STXBP5 Syntaxin binding protein 5, Sus scrofa

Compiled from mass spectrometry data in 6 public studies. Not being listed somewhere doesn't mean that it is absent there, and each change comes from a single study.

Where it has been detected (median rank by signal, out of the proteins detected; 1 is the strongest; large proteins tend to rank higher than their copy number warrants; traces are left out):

- pituitary gland — no. 730 of 6400 (1 study)
- lung — no. 1500 of 6100 (1 study)
- caudate nucleus — no. 1400 of 5100 (1 study)
- cerebral cortex — no. 1700 of 4600 (1 study)
- lung — no. 2800 of 4600 (1 study)
- pancreas — no. 3300 of 6500 (2 studies, 2600 to 4100)